**CTHT_0052900 (Importin subunit alpha), Chaetomium thermophilum**

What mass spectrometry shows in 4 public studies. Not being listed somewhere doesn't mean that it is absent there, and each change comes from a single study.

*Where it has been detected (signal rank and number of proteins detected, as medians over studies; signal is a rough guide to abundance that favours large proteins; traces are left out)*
• mycelium [no. 240 of 3700 (1 study)]
• cultured cells [no. 300 of 5000 (1 study)]

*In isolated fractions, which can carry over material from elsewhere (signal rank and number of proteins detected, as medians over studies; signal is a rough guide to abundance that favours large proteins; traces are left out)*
• cultured cells, high-molecular-weight SEC fractions [no. 140 of 3000 (1 study)]

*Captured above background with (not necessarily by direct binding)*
• SND3-TwinStrep/CCDC47-FLAG pull-down vs wild-type control pull-down, both in the ribosome-pellet fraction [ribosome-pellet fraction of anti-FLAG pull-downs from Chaetomium thermophilum membranes]: quantified only in SND3/CCDC47 pellet (n=4)